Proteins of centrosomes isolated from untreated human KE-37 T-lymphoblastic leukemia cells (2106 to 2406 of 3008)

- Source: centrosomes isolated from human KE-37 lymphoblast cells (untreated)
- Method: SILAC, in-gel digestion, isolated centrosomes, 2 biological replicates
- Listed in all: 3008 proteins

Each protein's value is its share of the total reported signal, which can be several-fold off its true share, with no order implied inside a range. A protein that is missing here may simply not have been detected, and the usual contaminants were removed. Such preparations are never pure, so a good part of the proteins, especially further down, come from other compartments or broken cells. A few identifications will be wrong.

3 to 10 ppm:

| gene | accession | known location |
| --- | --- | --- |
| ABRACL | Q9P1F3 |  |
| ABTB3 | A6QL63 | membrane |
| ACADSB | P45954 | mitochondrion |
| ACAT1 | P24752 | mitochondrion |
| ACSL3 | O95573 | mitochondrion and peroxisome |
| ACTR5 | Q9H9F9 | nucleus and cytoplasm |
| ADD3 | Q9UEY8 | cytoplasm and cytoskeleton |
| ADGRE5 | P48960 | cell membrane and secreted |
| AGAP2 | Q99490 | cytoplasm and nucleus |
| ALKBH5 | Q6P6C2 | nucleus |
| ANKRD28 | O15084 | nucleus and nucleoplasm |
| ANXA11 | P50995 | cytoplasm and melanosome |
| AP2M1 | Q96CW1 | cell membrane and membrane |
| AP3D1 | O14617 | cytoplasm and Golgi |
| APOOL | Q6UXV4 | mitochondrion |
| ARFGAP1 | Q8N6T3 | cytoplasm and Golgi |
| ARFGAP2 | Q8N6H7 | cytoplasm and Golgi |
| ARHGAP30 | Q7Z6I6 | cytoplasmic vesicle |
| ARHGAP9 | Q9BRR9 |  |
| ARL2BP | Q9Y2Y0 | cytoplasm and mitochondrion |
| ARMC10 | Q8N2F6 | endoplasmic reticulum and mitochondrion |
| ASCC2 | Q9H1I8 | nucleus |
| ATG5 | Q9H1Y0 | cytoplasm and preautophagosomal structure membrane |
| ATL3 | Q6DD88 | endoplasmic reticulum |
| BAX | Q07812 | mitochondrion and cytoplasm |
| BAZ1B | Q9UIG0 | nucleus |
| BCKDHA | P12694 | mitochondrion |
| BCL11B | Q9C0K0 | nucleus |
| BIRC5 | O15392 | cytoplasm and nucleus |
| BLOC1S5 | Q8TDH9 |  |
| CAB39 | Q9Y376 | cytoplasm |
| CAMSAP3 | Q9P1Y5 | cytoplasm and cytoskeleton |
| CARD11 | Q9BXL7 | cytoplasm and membrane raft |
| CCAR1 | Q8IX12 | cytoplasm and perinuclear region |
| CCDC22 | O60826 | endosome and cytoplasm |
| CDC14A | Q9UNH5 | nucleus and cytoplasm |
| CDIPT | O14735 | endoplasmic reticulum and cell membrane |
| CDK9 | P50750 | nucleus and cytoplasm |
| CEP104 | O60308 | cell projection and cilium |
| CFAP97 | Q9P2B7 |  |
| CHD1 | O14646 | nucleus and cytoplasm |
| CHD3 | Q12873 | nucleus and pml body |
| CHP1 | Q99653 | nucleus and cytoplasm |
| CIP2A | Q8TCG1 | cytoplasm and chromosome |
| CNOT6L | Q96LI5 | cytoplasm and nucleus |
| COG2 | Q14746 | Golgi |
| COPS8 | Q99627 | cytoplasm and nucleus |
| CPSF1 | Q10570 | nucleus and nucleoplasm |
| CTSA | P10619 | lysosome |
| CYBC1 | Q9BQA9 | endoplasmic reticulum |
| DAPK3 | O43293 | nucleus and pml body |
| DARS2 | Q6PI48 | mitochondrion |
| DCPS | Q96C86 | cytoplasm and nucleus |
| DDT/DDTL | P30046 | cytoplasm |
| DDX24 | Q9GZR7 | cytoplasm and nucleus |
| DDX42 | Q86XP3 | cytoplasm and nucleus |
| DDX52 | Q9Y2R4 | nucleus and nucleolus |
| DERA | Q9Y315 | cytoplasm and cytoplasmic granule |
| DHCR24 | Q15392 | endoplasmic reticulum and Golgi |
| DIP2B | Q9P265 | cell projection and dendrite |
| DIS3 | Q9Y2L1 | cytoplasm and nucleus |
| DNAAF10 | Q96MX6 | dynein axonemal particle |
| DNAAF5 | Q86Y56 | cytoplasm and dynein axonemal particle |
| DNAJB2 | P25686 | cytoplasm and nucleus |
| DNMT1 | P26358 | nucleus |
| DNPEP | Q9ULA0 | cytoplasm |
| DST | Q03001 | cytoplasm and cytoskeleton |
| EBNA1BP2 | Q99848 | nucleus and nucleolus |
| ECHDC1 | Q9NTX5 | cytoplasm and cytosol |
| ECI2 | O75521 | mitochondrion and peroxisome |
| EIF2B4 | Q9UI10 | cytoplasm and cytosol |
| EMC1 | Q8N766 | endoplasmic reticulum |
| EMC3 | Q9P0I2 | endoplasmic reticulum |
| ENKD1 | Q9H0I2 | cytoplasm and cytoskeleton |
| EPB41L2 | O43491 | cytoplasm and cytoskeleton |
| ERG28 | Q9UKR5 | endoplasmic reticulum |
| ERP29 | P30040 | endoplasmic reticulum and melanosome |
| EWSR1 | Q01844 | nucleus and cytoplasm |
| EXOSC3 | Q9NQT5 | cytoplasm and nucleus |
| FAF1 | Q9UNN5 | nucleus |
| FAM120A | Q9NZB2 | cytoplasm and cell membrane |
| FAM120C | Q9NX05 |  |
| FAM136A | Q96C01 |  |
| FAM98A | Q8NCA5 |  |
| FANCI | Q9NVI1 | nucleus and cytoplasm |
| FAR1 | Q8WVX9 | peroxisome |
| FDXR | P22570 | mitochondrion |
| GBE1 | Q04446 |  |
| GDI2 | P50395 | cytoplasm and membrane |
| GFUS | Q13630 |  |
| GID8 | Q9NWU2 | cytoplasm and nucleus |
| GIPC1 | O14908 | cytoplasm and membrane |
| GIT1 | Q9Y2X7 | cytoplasm and synapse |
| GLRX5 | Q86SX6 | mitochondrion |
| GNPNAT1 | Q96EK6 | Golgi and endosome membrane |
| GORASP2 | Q9H8Y8 | Golgi and endoplasmic reticulum |
| GOSR2 | O14653 | Golgi and endoplasmic reticulum |
| GPHN | Q9NQX3 | postsynaptic cell membrane and cell membrane |
| GPS1 | Q13098 | cytoplasm and nucleus |
| GPX4 | P36969 | mitochondrion and cytoplasm |
| GSTM2 | P28161 | cytoplasm |
| GTF2B | Q00403 | nucleus and chromosome |
| GTF2E1 | P29083 | nucleus |
| H2AC21 | Q8IUE6 | nucleus and chromosome |
| HDLBP | Q00341 | cytoplasm and nucleus |
| HIBADH | P31937 | mitochondrion |
| HSD17B11 | Q8NBQ5 | endoplasmic reticulum and lipid droplet |
| ICAM3 | P32942 | membrane |
| IDH1 | O75874 | cytoplasm and cytosol |
| IFFO1 | Q0D2I5 | nucleus and nucleoplasm |
| IFI35 | P80217 | cytoplasm and nucleus |
| IFIT5 | Q13325 | cell projection and ruffle membrane |
| IMP3 | Q9NV31 | nucleus and nucleolus |
| IMP4 | Q96G21 | nucleus and nucleolus |
| IPO8 | O15397 | cytoplasm and nucleus |
| IPO9 | Q96P70 | cytoplasm and nucleus |
| ITK | Q08881 | cytoplasm and nucleus |
| KIAA1328 | Q86T90 |  |
| KNSTRN | Q9Y448 | nucleus and chromosome |
| LAMTOR1 | Q6IAA8 | lysosome and late endosome membrane |
| LAMTOR2 | Q9Y2Q5 | late endosome membrane and lysosome |
| LIG1 | P18858 | nucleus |
| LRCH1 | Q9Y2L9 | cytoplasm |
| LSM14B | Q9BX40 | cytoplasm and cytoplasmic ribonucleoprotein granule |
| MAN2A1 | Q16706 | Golgi |
| MAP2K4 | P45985 | cytoplasm and nucleus |
| MAP2K7 | O14733 | nucleus and cytoplasm |
| MAP7D1 | Q3KQU3 | cytoplasm and cytoskeleton |
| MDN1 | Q9NU22 | nucleus and nucleolus |
| MFAP1 | P55081 | nucleus |
| MGAT1 | P26572 | Golgi and cytoplasm |
| MICAL1 | Q8TDZ2 | cytoplasm and cytoskeleton |
| MITD1 | Q8WV92 | late endosome membrane and midbody |
| MLEC | Q14165 | endoplasmic reticulum |
| MLKL | Q8NB16 | cytoplasm and cell membrane |
| MMAA | Q8IVH4 | mitochondrion and cytoplasm |
| MMGT1 | Q8N4V1 | endoplasmic reticulum and Golgi |
| MOB2 | Q70IA6 | nucleus and cytoplasm |
| MORF4L1 | Q9UBU8 | nucleus |
| MPDU1 | O75352 | membrane |
| MPRIP | Q6WCQ1 | cytoplasm and cytoskeleton |
| MRPL13 | Q9BYD1 | mitochondrion |
| MRPL14 | Q6P1L8 | mitochondrion |
| MRPL22 | Q9NWU5 | mitochondrion |
| MRPL4 | Q9BYD3 | mitochondrion |
| MRPL41 | Q8IXM3 | mitochondrion |
| MRPL44 | Q9H9J2 | mitochondrion |
| MRPL48 | Q96GC5 | mitochondrion |
| MRPL57 | Q9BQC6 | mitochondrion |
| MRPS10 | P82664 | mitochondrion |
| MRPS11 | P82912 | mitochondrion |
| MRPS15 | P82914 | mitochondrion |
| MRPS7 | Q9Y2R9 | mitochondrion |
| MRPS9 | P82933 | mitochondrion |
| MTCH2 | Q9Y6C9 | mitochondrion |
| MTFP1 | Q9UDX5 | mitochondrion |
| MVD | P53602 | cytoplasm |
| MYEF2 | Q9P2K5 | nucleus |
| NBAS | A2RRP1 | cytoplasm and endoplasmic reticulum |
| NCAPG2 | Q86XI2 | nucleus |
| NCK1 | P16333 | cytoplasm and endoplasmic reticulum |
| NCSTN | Q92542 | membrane and cytoplasmic vesicle membrane |
| NDEL1 | Q9GZM8 | cytoplasm and cytoskeleton |
| NDUFA11 | Q86Y39 | mitochondrion |
| NELFB | Q8WX92 | nucleus |
| NELFCD | Q8IXH7 | nucleus |
| NIFK | Q9BYG3 | nucleus and nucleolus |
| NIP7 | Q9Y221 | nucleus and nucleolus |
| NOC2L | Q9Y3T9 | nucleus and nucleoplasm |
| NR2C2AP | Q86WQ0 | nucleus |
| NSMCE1 | Q8WV22 | nucleus and chromosome |
| NSMCE3 | Q96MG7 | cytoplasm and nucleus |
| NT5C3A | Q9H0P0 | cytoplasm and endoplasmic reticulum |
| NUBP1/ADGB | P53384 | cytoplasm and nucleus |
| NUFIP2 | Q7Z417 | nucleus and cytoplasm |
| NUP188 | Q5SRE5 | nucleus and nuclear pore complex |
| NUP35 | Q8NFH5 | nucleus and nuclear pore complex |
| OAT | P04181 | mitochondrion |
| OGT | O15294 | nucleus and cytoplasm |
| ORMDL1/ORMDL2 | Q9P0S3 | endoplasmic reticulum |
| OSBP | P22059 | cytoplasm and cytosol |
| PACS1 | Q6VY07 | Golgi |
| PAF1 | Q8N7H5 | nucleus |
| PAFAH1B2 | P68402 | cytoplasm |
| PALD1 | Q9ULE6 | cytoplasm and cytosol |
| PARVB | Q9HBI1 | cell junction and focal adhesion |
| PDHX | O00330 | mitochondrion |
| PDK3 | Q15120 | mitochondrion |
| PEX5 | P50542 | cytoplasm and cytosol |
| PFDN2 | Q9UHV9 | nucleus and cytoplasm |
| PFDN6 | O15212 |  |
| PGRMC1 | O00264 | microsome membrane and smooth endoplasmic reticulum membrane |
| PIGS | Q96S52 | endoplasmic reticulum |
| PITPNB | P48739 | Golgi and endoplasmic reticulum |
| PMM2 | O15305 | cytoplasm |
| POLDIP3 | Q9BY77 | nucleus and cytoplasm |
| POLR2A | P24928 | nucleus and cytoplasm |
| PPIL3 | Q9H2H8 |  |
| PPM1A | P35813 | nucleus and cytoplasm |
| PPP4R1 | Q8TF05 |  |
| PRKRA | O75569 | cytoplasm and perinuclear region |
| PSMB10 | P40306 | cytoplasm and nucleus |
| PSME3IP1 | Q9GZU8 | nucleus |
| PTRH2 | Q9Y3E5 | mitochondrion |
| RAB22A | Q9UL26 | endosome membrane and cell membrane |
| RAB28 | P51157 | cell membrane and cytoplasm |
| RAB5B | P61020 | cell membrane and early endosome membrane |
| RABEP1 | Q15276 | cytoplasm and early endosome |
| RABGGTB | P53611 |  |
| RABL3 | Q5HYI8 |  |
| RAD21/RAD21L1 | O60216 | nucleus and chromosome |
| RAP2A | P10114 | midbody and cell projection |
| RECQL | P46063 | nucleus |
| RFC1 | P35251 | nucleus |
| RHOT1 | Q8IXI2 | mitochondrion |
| RIGI | O95786 | cytoplasm and cell projection |
| RIOK2 | Q9BVS4 | cytoplasm |
| RIOX1 | Q9H6W3 | nucleus and nucleolus |
| RNASEH2C | Q8TDP1 | nucleus |
| RNMT | O43148 | nucleus |
| RNPS1 | Q15287 | nucleus and cytoplasm |
| RPAP3 | Q9H6T3 |  |
| RRM2 | P31350 | cytoplasm and nucleus |
| RRP1 | P56182 | nucleus and nucleolus |
| RRP12 | Q5JTH9 | nucleus and nucleolus |
| RRS1 | Q15050 | nucleus and nucleolus |
| RTN3 | O95197 | endoplasmic reticulum and Golgi |
| RWDD4 | Q6NW29 |  |
| SASH3 | O75995 |  |
| SCFD1 | Q8WVM8 | cytoplasm and endoplasmic reticulum |
| SEC23A | Q15436 | cytoplasmic vesicle and copii-coated vesicle membrane |
| SEC24B | O95487 | cytoplasmic vesicle and copii-coated vesicle membrane |
| SKA2 | Q8WVK7 | cytoplasm and cytoskeleton |
| SKA3 | Q8IX90 | cytoplasm and cytoskeleton |
| SLC12A5 | Q9H2X9 | cell membrane and cell projection |
| SLC25A12 | O75746 | mitochondrion |
| SLC25A22/SLC25A18 | Q9H936 | mitochondrion |
| SLC4A7 | Q9Y6M7 | basolateral cell membrane and apical cell membrane |
| SLK | Q9H2G2 | cytoplasm |
| SLX9 | Q9NSI2 | nucleus and nucleolus |
| SMARCB1 | Q12824 | nucleus |
| SMARCC1 | Q92922 | nucleus and cytoplasm |
| SNAPIN | O95295 | membrane and cytoplasm |
| STAG2 | Q8N3U4 | nucleus and chromosome |
| STAT5A | P42229 | cytoplasm and nucleus |
| STMN2 | Q93045 | cytoplasm and perinuclear region |
| STT3B | Q8TCJ2 | endoplasmic reticulum |
| STUB1 | Q9UNE7 | cytoplasm and nucleus |
| STXBP1 | P61764 | cytoplasm and cytosol |
| SUN2 | Q9UH99 | nucleus and endosome membrane |
| SYMPK | Q92797 | cytoplasm and cytoskeleton |
| TAB1 | Q15750 | cytoplasm and cytosol |
| TAMM41 | Q96BW9 | mitochondrion |
| TELO2 | Q9Y4R8 | cytoplasm and membrane |
| TFAP4 | Q01664 | nucleus |
| TGS1 | Q96RS0 | cytoplasm and nucleus |
| TIMM23 | O14925 | mitochondrion |
| TJP2 | Q9UDY2 | cell junction and adherens junction |
| TMCO1 | Q9UM00 | endoplasmic reticulum and Golgi |
| TMED5 | Q9Y3A6 | endoplasmic reticulum and Golgi |
| TMED8 | Q6PL24 |  |
| TMEM30A/TMEM30B | Q9NV96 | membrane and cell membrane |
| TMLHE | Q9NVH6 | mitochondrion |
| TNIP1 | Q15025 | cytoplasm and nucleus |
| TP53RK | Q96S44 | cytoplasm and nucleus |
| TPGS1 | Q6ZTW0 | cytoplasm and cytoskeleton |
| TRAM1 | Q15629 | endoplasmic reticulum |
| TRIM41 | Q8WV44 | cytoplasm and nucleus |
| TSR1 | Q2NL82 | nucleus and nucleolus |
| TTK | P33981 |  |
| UBAP2 | Q5T6F2 | nucleus and chromosome |
| UBE2L6 | O14933 |  |
| UHRF1 | Q96T88 | nucleus |
| UQCRFS1/UQCRFS1P1 | P47985 | mitochondrion |
| UQCRQ | O14949 | mitochondrion |
| UTP18 | Q9Y5J1 | nucleus and nucleolus |
| UTP4 | Q969X6 | nucleus and nucleolus |
| VAC14 | Q08AM6 | endosome membrane and microsome membrane |
| VAMP8 | Q9BV40 | lysosome and early endosome membrane |
| VBP1 | P61758 | cytoplasm and nucleus |
| VCPIP1 | Q96JH7 | nucleus and cytoplasm |
| VPS28 | Q9UK41 | cell membrane and late endosome membrane |
| VPS39 | Q96JC1 | cytoplasm and lysosome |
| VPS53 | Q5VIR6 | Golgi and endosome membrane |
| VWA8 | A3KMH1 | mitochondrion and peroxisome |
| WASF2 | Q9Y6W5 | cytoplasm and cytoskeleton |
| WDHD1 | O75717 | nucleus and nucleoplasm |
| WDR26 | Q9H7D7 | cytoplasm and nucleus |
| WDR3 | Q9UNX4 | nucleus and nucleolus |
| WTAP | Q15007 | nucleus and nucleoplasm |
| XPNPEP3 | Q9NQH7 | mitochondrion and cytoplasm |
| XPO5 | Q9HAV4 | nucleus and cytoplasm |
| XRCC4 | Q13426 | nucleus and chromosome |
| XRN1 | Q8IZH2 | cytoplasm |
| YARS2 | Q9Y2Z4 | mitochondrion |
| ZC3H15 | Q8WU90 | cytoplasm and nucleus |
| ZCCHC3 | Q9NUD5 | cytoplasm |
| ZG16B | Q96DA0 | secreted and cytoplasm |
| ZNF207 | O43670 | nucleus and chromosome |
| ZNF512 | Q96ME7 | nucleus |
| ZZEF1 | O43149 |  |